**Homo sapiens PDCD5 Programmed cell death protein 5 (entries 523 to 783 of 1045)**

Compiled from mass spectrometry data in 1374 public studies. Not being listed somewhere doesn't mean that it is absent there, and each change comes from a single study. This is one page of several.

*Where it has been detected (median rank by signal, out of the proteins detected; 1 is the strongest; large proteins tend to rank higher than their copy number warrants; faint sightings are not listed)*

GSC456 glioblastoma stem cells [no. 1700 of 7000 (1 study)]
tumor interstitial fluid [no. 980 of 2200 (1 study)]
RERF-LC-KJ cells [no. 1200 of 3300 (1 study)]
colon goblet cells [no. 1700 of 6800 (1 study)]
endothelial cells [no. 1100 of 2700 (2 studies, 630 to 1500)]
CaOV3 cells [no. 1500 of 5000 (1 study)]
esophagus [no. 1400 of 4600 (4 studies, 900 to 2100)]
exocrine pancreas [no. 1600 of 5800 (2 studies, 1500 to 1700)]
cortical organoids [no. 1500 of 4900 (4 studies, 680 to 1800)]
WM-266-4 cells [no. 1000 of 2500 (1 study)]
interventricular septum [no. 1600 of 5400 (1 study)]
placental villi (Homo sapiens with Zika virus) [no. 1200 of 3200 (1 study)]
heart left ventricle [no. 1200 of 3100 (5 studies, 560 to 1300)]
Calu-3 cells (Homo sapiens with Severe acute respiratory syndrome coronavirus 2) [no. 1800 of 7400 (4 studies, 590 to 2400)]
tear fluid [no. 1200 of 3100 (3 studies, 960 to 1900)]
breast tumor [no. 1400 of 4400 (6 studies, 870 to 2800)]
differentiated neural progenitor cells [no. 1700 of 5900 (1 study)]
1BR3-hTERT cells [no. 1900 of 7400 (1 study)]
adipocytes [no. 1300 of 3700 (2 studies, 1200 to 1500)]
Huh7 cells (Homo sapiens with MERS coronavirus) [no. 1800 of 6900 (1 study)]
pericytes [no. 1700 of 6500 (1 study)]
naive pluripotent stem cells [no. 1400 of 4300 (1 study)]
frontal cortex [no. 1300 of 3700 (5 studies, 980 to 1700)]
retinal pigment epithelium [no. 1800 of 7100 (1 study)]
right ventricle myocardium [no. 1100 of 2600 (1 study)]
monocyte-derived macrophages [no. 1700 of 5700 (7 studies, 1200 to 2800)]
umbilical cord blood [no. 1000 of 2200 (1 study)]
urothelial cells [no. 1900 of 7500 (1 study)]
thymus [no. 1200 of 3100 (1 study)]
iPSC-derived neural stem cells (Homo sapiens with Dengue virus) [no. 850 of 1500 (1 study)]
perirhinal cortex [no. 1500 of 4900 (1 study)]
placenta [no. 1000 of 2100 (2 studies, 890 to 1100)]
HFFF-TERT fibroblasts (Homo sapiens with Vaccinia virus) [no. 1800 of 6900 (2 studies, 1400 to 2300)]
left ventricle myocardium [no. 1200 of 2700 (2 studies, 520 to 1800)]
skeletal muscle fibers [no. 1100 of 2400 (5 studies, 910 to 1300)]
CFPAC-1 cells [no. 1000 of 2200 (2 studies, 990 to 1100)]
femoral artery [no. 1300 of 3600 (1 study)]
LS174T cells [no. 1500 of 4700 (2 studies, 910 to 2200)]
occipital cortex [no. 1400 of 3800 (1 study)]
foreskin fibroblasts [no. 1200 of 3000 (3 studies, 950 to 1900)]
peripheral blood leukocytes [no. 1400 of 4100 (1 study)]
menstrual blood-derived mesenchymal stem cells [no. 800 of 1300 (1 study)]
intestinal organoid monolayers (Homo sapiens with microbial community) [no. 1800 of 6300 (1 study)]
intrahepatic cholangiocarcinoma cell lines [no. 1200 of 2700 (1 study)]
colorectal tumor [no. 1400 of 4000 (5 studies, 1200 to 2200)]
NCI-H292 cells [no. 1000 of 2000 (1 study)]
kidney organoids [no. 1400 of 3800 (2 studies, 790 to 2000)]
pancreatic islets [no. 1500 of 4700 (3 studies, 560 to 1700)]
cardiac fibroblasts [no. 1300 of 3200 (2 studies, 1100 to 1500)]
MKN cells [no. 1100 of 2200 (1 study)]
A431/CCKBR cells [no. 1300 of 3500 (1 study)]
monocyte-derived mature dendritic cells [no. 1400 of 3900 (1 study)]
left atrial appendage [no. 1100 of 2200 (1 study)]
LX-2 cells [no. 1900 of 7300 (2 studies, 1800 to 2100)]
urothelial cells (Homo sapiens with BK polyomavirus) [no. 2000 of 7500 (1 study)]
LS180 cells [no. 2400 of 11000 (1 study)]
bronchial epithelial cells [no. 1400 of 3700 (3 studies, 430 to 1600)]
paraganglioma [no. 1400 of 3500 (1 study)]
HFFF-TERT fibroblasts [no. 1900 of 6900 (2 studies, 1300 to 2500)]
skin [no. 1500 of 4200 (6 studies, 550 to 2200)]
HaCaT cells [no. 1600 of 4900 (6 studies, 940 to 2000)]
ovary [no. 1400 of 3600 (2 studies, 1300 to 1500)]
myocardium [no. 1800 of 6000 (1 study)]
fibroblasts (Homo sapiens with Murine respirovirus) [no. 2000 of 7300 (1 study)]
skin tumor [no. 1900 of 6500 (1 study)]
testicular peritubular cells [no. 1200 of 2600 (2 studies, 700 to 1700)]
HepaRG cells [no. 1100 of 2200 (3 studies)]
esophageal epithelium [no. 1200 of 2500 (1 study)]
heart [no. 1200 of 2800 (5 studies, 530 to 2000)]
differentiated SH-SY5Y cells [no. 850 of 1300 (1 study)]
2102Ep cells [no. 1300 of 3200 (1 study)]
ovarian clear cell carcinoma cells [no. 1800 of 6100 (1 study)]
meibomian gland carcinoma cells [no. 1400 of 3800 (1 study)]
Patu-T cells [no. 1200 of 2800 (1 study)]
cervical squamous cell carcinoma cells [no. 1900 of 6300 (1 study)]
cerebral cortex [no. 1600 of 4600 (6 studies, 190 to 4000)]
kidney tubular epithelial cells [no. 2300 of 9200 (1 study)]
iPSC-derived neural stem cells (Homo sapiens with Zika virus) [no. 910 of 1500 (1 study)]
right atrial appendage [no. 1500 of 3900 (1 study)]
pancreas [no. 1400 of 3600 (6 studies, 560 to 1800)]
iPSC-derived cardiac cells [no. 2000 of 6800 (1 study)]
renal proximal tubular epithelial cells [no. 2100 of 7500 (1 study)]
JSQ-3 cells [no. 1400 of 3300 (1 study)]
brown adipocytes [no. 1300 of 3100 (1 study)]
oral squamous cell carcinoma tissue [no. 980 of 1700 (1 study)]
breast cell lines [no. 1200 of 2300 (1 study)]
carotid artery [no. 1100 of 2200 (1 study)]
jejunal mucosa [no. 1900 of 6400 (1 study)]
mural thrombus [no. 1000 of 1700 (1 study)]
ML-2 cells [no. 1800 of 5800 (1 study)]
exocrine pancreas parenchyma [no. 1200 of 2500 (1 study)]
RH36 cells [no. 1600 of 4300 (1 study)]
renal proximal tubular epithelial cells (Homo sapiens with BK polyomavirus) [no. 2100 of 7500 (1 study)]
colorectal adenoma [no. 1700 of 5200 (2 studies, 1300 to 2200)]
ascending colon [no. 1100 of 2300 (1 study)]
bone marrow plasma cells [no. 1700 of 4900 (2 studies, 590 to 2800)]
enteroids [no. 1900 of 6300 (1 study)]
testis [no. 1800 of 5700 (1 study)]
anus [no. 1200 of 2600 (1 study)]
BJ fibroblasts [no. 1200 of 2500 (1 study)]
HSMM-C3 cells [no. 1600 of 4100 (1 study)]
prostate [no. 1700 of 4700 (2 studies, 1100 to 2300)]
glioma stem cells [no. 2000 of 7000 (3 studies, 840 to 2100)]
HFE cells [no. 990 of 1700 (1 study)]
mammary epithelial and breast cancer cell lines [no. 1600 of 4300 (1 study)]
iPS cells [no. 1500 of 3800 (4 studies, 800 to 1700)]
iPSC-derived neural cells [no. 2200 of 8300 (1 study)]
bladder cancer cell lines [no. 1700 of 4900 (1 study)]
visceral adipose tissue [no. 1100 of 2000 (2 studies, 860 to 1300)]
jejunal enterocytes [no. 1900 of 6200 (1 study)]
MCF7 and T47D cells [no. 2100 of 7400 (1 study)]
primary hepatocytes [no. 1700 of 4900 (3 studies, 1100 to 2300)]
liver metastasis [no. 2100 of 7000 (1 study)]
mature monocyte-derived dendritic cells [no. 1500 of 3800 (1 study)]
bone marrow mesenchymal stromal cells [no. 1700 of 4800 (2 studies)]
soleus muscle [no. 1700 of 4700 (2 studies, 1200 to 2200)]
ARPE-19 cells [no. 2000 of 6600 (2 studies, 1200 to 2800)]
hippocampal graft (Homo sapiens with Mus musculus) [no. 2200 of 7600 (1 study)]
pancreatic stroma [no. 1100 of 2000 (1 study)]
thyroid gland [no. 1600 of 4100 (2 studies, 1400 to 1800)]
cancer-associated fibroblasts [no. 2000 of 6700 (2 studies, 1800 to 2300)]
colon [no. 1600 of 4300 (6 studies, 990 to 2300)]
MRC-5 cells [no. 1700 of 4700 (2 studies, 700 to 2700)]
transplanted colon organoids [no. 1700 of 4700 (1 study)]
CHLA-266 cells [no. 1300 of 2700 (1 study)]
induced hepatocytes [no. 1900 of 5900 (1 study)]
valve interstitial cells [no. 2200 of 7600 (1 study)]
lymphoblastoid cells [no. 1500 of 3600 (2 studies, 1100 to 1900)]
HSC-6 cells [no. 1400 of 3200 (1 study)]
kidney tubulointerstitium [no. 2100 of 6800 (1 study)]
CA1 region of hippocampus [no. 1900 of 5300 (1 study)]
Capan-2 cells [no. 1300 of 2400 (3 studies, 1000 to 1400)]
Hs 578T cells [no. 1900 of 5600 (2 studies, 1800 to 2000)]
cerebellum [no. 1500 of 3500 (4 studies, 1400 to 1700)]
tonsil [no. 1800 of 5000 (1 study)]
CD34+ bone marrow cells [no. 1700 of 4100 (1 study)]
HaCaT cells (Homo sapiens with Human alphaherpesvirus 1) [no. 2000 of 5800 (1 study)]
pancreatic β-like cell spheroids [no. 1300 of 2400 (1 study)]
HFFF2 cells (Homo sapiens with Human betaherpesvirus 5) [no. 2200 of 6800 (1 study)]
entorhinal cortex [no. 1800 of 4800 (1 study)]
metastatic tumor [no. 1200 of 2100 (1 study)]
iPSC-derived microglia [no. 2100 of 6500 (3 studies, 1800 to 2700)]
liver spheroids [no. 2000 of 5900 (1 study)]
iPSC-derived neurons [no. 2200 of 6800 (6 studies, 740 to 3000)]
blood platelets [no. 1600 of 3700 (2 studies, 1300 to 1900)]
cortical plate [no. 1300 of 2600 (1 study)]
LGG275 astrocytoma cells [no. 1900 of 5300 (1 study)]
OECM-1 cells [no. 2200 of 6700 (1 study)]
kidney tubules [no. 1900 of 5000 (1 study)]
synovial membrane [no. 2200 of 7000 (1 study)]
intestinal epithelial cell monolayers [no. 2000 of 5500 (1 study)]
SF188 cells [no. 1400 of 2800 (1 study)]
KBM-7 cells [no. 2400 of 7500 (1 study)]
THP-1 cells (Homo sapiens with Mycobacterium marinum) [no. 1500 of 3100 (1 study)]
AML cells [no. 2100 of 5800 (4 studies, 1500 to 2400)]
muscle-tendon tissue [no. 1500 of 3000 (1 study)]
peripheral blood leukemia cells [no. 2000 of 5600 (3 studies, 1700 to 2200)]
trigeminal ganglion [no. 1300 of 2300 (1 study)]
myospheres [no. 1400 of 2500 (1 study)]
HFFF-TERT fibroblasts (Homo sapiens with human cytomegalovirus) [no. 2100 of 5800 (1 study)]
rectal cancer [no. 1700 of 4000 (1 study)]
sperm [no. 1400 of 2600 (5 studies, 640 to 5800)]
Huh7 cells (Homo sapiens with Dengue virus) [no. 1200 of 1800 (1 study)]
ovarian carcinoma [no. 1900 of 4400 (1 study)]
JJN-3 cells [no. 2600 of 8400 (1 study)]
ChiPS4 cells [no. 1800 of 3900 (1 study)]
acute myeloid leukemia cells [no. 1900 of 4300 (1 study)]
nasal epithelium ALI culture (Homo sapiens with Severe acute respiratory syndrome coronavirus 2) [no. 1900 of 4300 (1 study)]
peripheral blood AML blasts [no. 2100 of 5500 (1 study)]
stratum corneum [no. 1700 of 3500 (1 study)]
epidermal keratinocytes [no. 1500 of 2600 (2 studies, 770 to 2100)]
midbrain organoids [no. 1900 of 4400 (2 studies, 1300 to 2500)]
organotypic epidermis [no. 2400 of 6700 (1 study)]
stem cell-derived cardiomyocyte aggregates [no. 1800 of 4000 (1 study)]
SCC-25 cells [no. 1700 of 3300 (1 study)]
liver sinusoidal endothelial cells [no. 2400 of 6800 (1 study)]
THP-1 macrophages (Homo sapiens with Vaccinia virus) [no. 2500 of 7200 (1 study)]
substantia nigra [no. 2100 of 5000 (2 studies, 1600 to 2600)]
colon mucosa [no. 1800 of 3700 (4 studies, 1600 to 2200)]
HFFF2 cells [no. 2400 of 6700 (1 study)]
TIG-3 cells [no. 2400 of 6700 (1 study)]
fibroblastic foci [no. 1600 of 2700 (1 study)]
ventricular zone [no. 1500 of 2600 (1 study)]
Tig120 fibroblasts [no. 1800 of 3500 (1 study)]
bone marrow [no. 1900 of 3800 (2 studies, 1100 to 2700)]
macrophages [no. 1900 of 3900 (1 study)]
metastatic pancreatic ductal adenocarcinoma tumor [no. 2600 of 7000 (1 study)]
nasal epithelium ALI culture [no. 2000 of 4300 (1 study)]
HFFF-TERT fibroblasts (Homo sapiens with Human betaherpesvirus 5) [no. 2600 of 7000 (2 studies, 1900 to 3300)]
CHME3 cells [no. 1900 of 3800 (1 study)]
NCI-H838 cells [no. 1700 of 3100 (1 study)]
amnion [no. 1400 of 2100 (1 study)]
92-1 cells [no. 1700 of 2900 (1 study)]
NUGC cells [no. 1500 of 2200 (1 study)]
adrenal medulla [no. 1600 of 2400 (1 study)]
urinary bladder [no. 2100 of 4600 (1 study)]
CuFi-5 cells [no. 1900 of 3700 (1 study)]
epithelium overlying fibroblastic foci [no. 1600 of 2500 (1 study)]
MCF7-TR cells [no. 1800 of 3100 (1 study)]
breast [no. 2600 of 6600 (2 studies, 2200 to 3000)]
fibroblasts (Homo sapiens with Human betaherpesvirus 5) [no. 2700 of 6900 (1 study)]
dermis [no. 1600 of 2500 (2 studies, 1500 to 1800)]
amniotic fluid cells [no. 1700 of 2700 (1 study)]
uterine fluid [no. 1600 of 2400 (1 study)]
liver [no. 2300 of 4800 (15 studies, middle half 1700 to 2500)]
hepatic stellate cells [no. 2700 of 6400 (1 study)]
glioblastoma stem cells [no. 1900 of 3400 (1 study)]
sensorimotor cortex [no. 1900 of 3200 (1 study)]
kidney cortex [no. 1900 of 3100 (3 studies, 600 to 2400)]
low-density neutrophils [no. 1900 of 3200 (1 study)]
hepatocyte spheroids [no. 1900 of 3200 (3 studies, 1900 to 2300)]
A673 cells [no. 2600 of 5900 (2 studies, 2200 to 3000)]
pheochromocytoma cells [no. 2000 of 3600 (1 study)]
hepatocytes [no. 2000 of 3400 (6 studies, 1600 to 2600)]
lung tumor [no. 2300 of 4700 (5 studies, 1300 to 3100)]
astrocytes (Homo sapiens with Severe acute respiratory syndrome coronavirus 2) [no. 2500 of 5600 (1 study)]
temporal artery [no. 2200 of 4200 (1 study)]
skull bone marrow [no. 2300 of 4300 (1 study)]
pelvis bone marrow [no. 2600 of 5500 (1 study)]
middle temporal gyrus [no. 2000 of 3200 (1 study)]
kidney [no. 2000 of 3200 (7 studies, 960 to 3200)]
Purkinje cells [no. 2100 of 3400 (1 study)]
PC-3 and PC-3M cells [no. 1800 of 2600 (1 study)]
iris [no. 1900 of 2800 (1 study)]
occipital artery [no. 2300 of 4200 (1 study)]
circulating osteoprogenitor cells [no. 1900 of 2900 (1 study)]
B cells [no. 2500 of 4900 (2 studies, 1700 to 3400)]
NCI-H929 cells [no. 3400 of 8500 (1 study)]
LM2 cells [no. 3200 of 7400 (1 study)]
C-28/I2 cells [no. 2300 of 3800 (1 study)]
MRC-5 cells (Homo sapiens with Simian adenovirus Y25 with Severe acute respiratory syndrome coronavirus 2) [no. 2900 of 5900 (1 study)]
patient-derived tumoroids [no. 3000 of 6600 (1 study)]
OV231 cells [no. 3200 of 7200 (1 study)]
astrocytes (Homo sapiens with Human immunodeficiency virus 1 with Severe acute respiratory syndrome coronavirus 2) [no. 2800 of 5600 (1 study)]
iPSC-derived astrocytes [no. 3100 of 6800 (4 studies, 810 to 4200)]
lung adenocarcinoma cells [no. 3200 of 7100 (2 studies, 3100 to 3300)]
platelets [no. 2300 of 3500 (2 studies)]
blood neutrophils [no. 2500 of 4300 (5 studies, 1700 to 3400)]
bone marrow stromal stem cells [no. 2300 of 3700 (1 study)]
limbal epithelial stem cells [no. 2500 of 4100 (1 study)]
meninges [no. 2200 of 3100 (1 study)]
SQ20B cells [no. 2200 of 3200 (1 study)]
bile duct [no. 2700 of 4600 (1 study)]
carotid atherosclerotic plaque [no. 2700 of 4400 (1 study)]
thoracic aorta [no. 3400 of 6800 (1 study)]
aortic valve [no. 2600 of 3800 (1 study)]
Ishikawa cells [no. 3200 of 5400 (2 studies, 2300 to 4000)]
AML blasts [no. 3300 of 5800 (2 studies, 2400 to 4200)]
PEO1 cells [no. 3400 of 6300 (1 study)]
skull [no. 3100 of 5100 (1 study)]
temporal cortex [no. 3300 of 5300 (1 study)]
mesangial cells [no. 3800 of 6800 (1 study)]
KM12L4a cells [no. 3400 of 5600 (1 study)]
HCCLM3 cells [no. 3500 of 5800 (1 study)]
vertebra [no. 3500 of 5700 (1 study)]
proximal tubular epithelial cells [no. 3800 of 6400 (1 study)]
pelvis [no. 3600 of 5400 (1 study)]
vertebra bone marrow [no. 3600 of 5400 (1 study)]
N/TERT-1 keratinocytes [no. 4100 of 6900 (1 study)]
D283 Med cells [no. 5300 of 9600 (1 study)]
placenta barrier model [no. 4900 of 7000 (1 study)]